**Mus musculus Tmprss12 (Transmembrane protease serine 12) [Q3V0Q7]**

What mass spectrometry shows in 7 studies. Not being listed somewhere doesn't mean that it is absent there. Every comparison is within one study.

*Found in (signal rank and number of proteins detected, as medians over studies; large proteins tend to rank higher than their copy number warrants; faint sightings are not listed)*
- sperm | rank 1400 of 4200 (3 studies, 1100 to 2000)
- testis | rank 1900 of 7200 (2 studies, 1600 to 2200)
- round spermatids | rank 3500 of 6100 (2 studies, 2800 to 4200)

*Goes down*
- early pachytene vs zygotene spermatocytes [sorted male germ cells from mouse testis]: 1.6-fold (n=3)
- early diplotene vs late pachytene spermatocytes [sorted male germ cells from mouse testis]: 1.6-fold (n=3)